Title: CAT5 (Catalase) in Glycine max [B0M1A4]

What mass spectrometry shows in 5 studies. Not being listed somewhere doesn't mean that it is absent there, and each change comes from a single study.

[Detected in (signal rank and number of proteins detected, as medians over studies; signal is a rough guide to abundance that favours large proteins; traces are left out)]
root — #230 of 5500 (1 study)
leaf — #120 of 1400 (2 studies, 26 to 210)
alternative protein food — #260 of 4300 (1 study)
leaf (Glycine max with Tetranychus urticae) — #190 of 840 (1 study)
radicle — #660 of 3100 (1 study)

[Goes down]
Tetranychus urticae infestation (21 days) vs not infested, in leaves of soybean plants (Glycine max): 2.8-fold (n=3)